Title: Caenorhabditis elegans HORMA domain-containing protein (htp-3)

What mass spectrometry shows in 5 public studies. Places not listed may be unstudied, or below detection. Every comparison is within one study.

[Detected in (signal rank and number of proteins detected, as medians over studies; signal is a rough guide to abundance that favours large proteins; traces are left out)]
- gonad; rank 1100 of 2500 (1 study)
- young adult; rank 2400 of 5400 (1 study)
- whole animal; rank 3500 of 5500 (2 studies, 3200 to 3900)

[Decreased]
- day 5 vs day 1 of adulthood, wild type, in whole adult C. elegans worms: 1.9-fold (n=4)

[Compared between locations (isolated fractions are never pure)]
- gonad vs intestine, tissue pooled from five worms, in Caenorhabditis elegans: quantified only in gonad, 5 worms (n=4)